# VIT_14s0060g00690 ADP-ribosylation factor 2 in Vitis vinifera

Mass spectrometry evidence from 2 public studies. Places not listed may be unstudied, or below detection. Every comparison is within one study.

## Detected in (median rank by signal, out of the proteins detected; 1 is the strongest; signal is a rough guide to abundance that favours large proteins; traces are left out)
leaf petiole	no. 70 of 3900 (1 study)
leaf petiole (Vitis vinifera with Grapevine red blotch virus)	no. 73 of 4000 (1 study)
young leaf (Vitis vinifera with Grapevine red blotch virus)	no. 180 of 2400 (1 study)
young leaf	no. 200 of 2400 (1 study)
leaf (Vitis vinifera with Grapevine red blotch virus)	no. 250 of 3000 (1 study)
leaf	no. 260 of 2900 (1 study)
berry mesocarp	no. 240 of 1400 (1 study)